**Homo sapiens BAIAP2L2 BAR/IMD domain-containing adapter protein 2-like 2**

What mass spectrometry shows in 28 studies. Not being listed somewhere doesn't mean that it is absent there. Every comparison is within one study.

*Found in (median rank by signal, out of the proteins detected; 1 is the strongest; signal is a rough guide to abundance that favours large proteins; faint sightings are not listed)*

• transplanted colon organoids	rank 2400 of 6700 (1 study)
• A375R cells	rank 2400 of 5600 (1 study)
• kidney	rank 2800 of 6400 (1 study)
• colon goblet cells	rank 3000 of 6800 (1 study)
• jejunal mucosa	rank 3200 of 6400 (1 study)
• jejunal enterocytes	rank 3200 of 6200 (1 study)
• colon organoids	rank 3500 of 7500 (1 study)
• kidney tubules	rank 3100 of 5000 (1 study)
• MEL202 R625G-DEG cells	rank 4100 of 7900 (1 study)
• MCF10A cells	rank 4200 of 8400 (2 studies, 3000 to 5500)
• OVCAR-8 cells	rank 3800 of 6000 (1 study)
• renal proximal tubular epithelial cells (Homo sapiens with BK polyomavirus)	rank 4000 of 6400 (1 study)
• A375 cells	rank 4000 of 6200 (5 studies, 3000 to 5500)
• renal proximal tubular epithelial cells	rank 4100 of 6400 (1 study)
• jejunal enteroids	rank 4500 of 6700 (1 study)
• K029A cells	rank 4600 of 6600 (1 study)
• HepG2 cells	rank 5000 of 7300 (1 study)
• head and neck squamous cell carcinoma tumor	rank 5800 of 9200 (1 study)
• SW1463 cells	rank 5700 of 8600 (1 study)
• LS180 cells	rank 7000 of 11000 (1 study)
• SK-MEL-28 cells	rank 7000 of 11000 (1 study)

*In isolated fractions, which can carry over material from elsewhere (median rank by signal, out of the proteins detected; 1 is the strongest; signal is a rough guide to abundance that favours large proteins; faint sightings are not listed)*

• amniotic fluid, extracellular vesicles	rank 850 of 3400 (1 study)

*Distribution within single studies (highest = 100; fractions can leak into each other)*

• large intestine cancer cell lines 100, liver cancer cell lines 52, kidney cancer cell lines 49, soft tissue cancer cell lines 31, down to autonomic ganglia cancer cell lines 31
• BT-549 cells 100, HCC1569 cells 83, SK-BR-3 cells 45, HCC1937 cells 28, down to MCF7 cells 8
• BT-549 cells 100, HCC2157 cells 60, HCC1937 cells 26, MDA-MB-453 cells 20, down to HCC1599 cells 14
• SK-MEL-1 cells 100, G-361 cells 35, SK-MEL-3 cells 27, SH-4 cells 27, down to RPMI-7951 cells 13

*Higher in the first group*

• human HepG2 hepatoma cells; diclofenac plus interleukin-6 vs interleukin-6 alone: 3.2× (n=3)
• human JMSU1 bladder cancer cells; erdafitinib-resistant vs parental: 2.8× (n=3)

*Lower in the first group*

• human A375 melanoma cells; riboflavin-deficient vs 1 µM riboflavin medium, 144 h: 1.6× (n=5)
• human Calu-3 lung adenocarcinoma cells; alpha variant SARS-CoV-2 (7 days) vs not infected: 1.4× (n=3)
• human MEL202 uveal melanoma cells with SF3B1 R625G mutation; talazoparib (50 nM, 48 h) vs DMSO: 1.4× (n=3)

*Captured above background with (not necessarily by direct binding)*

• anti-HA pull-downs from human HepG2-NTCP cells transfected with empty vector or HA-tagged hepatitis B virus core protein; HBc-HA pull-down vs empty vector control pull-down: quantified only in HBc-HA (n=3)

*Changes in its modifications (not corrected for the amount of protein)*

• S429 phosphorylation (Q6UXY1): human ML-1 cells; 10% serum (10 min) vs untreated: 3.2× lower (n=4)
• S461 phosphorylation (Q6UXY1): human cardiac myocytes (HCM) in culture; 10% serum (10 min) vs untreated: 5.4× lower (n=4)
• S461 phosphorylation (Q6UXY1): human HepG2 cells; 10% serum (10 min) vs untreated: 1.7× lower (n=4)
• S461 phosphorylation (Q6UXY1): human ML-1 cells; 10% serum (10 min) vs untreated: 3.3× lower (n=4)
• S465 phosphorylation (Q6UXY1): human cardiac myocytes (HCM) in culture; 10% serum (10 min) vs untreated: 2.2× lower (n=4)
• S465 phosphorylation (Q6UXY1): human ML-1 cells; 10% serum (10 min) vs untreated: 1.8× lower (n=4)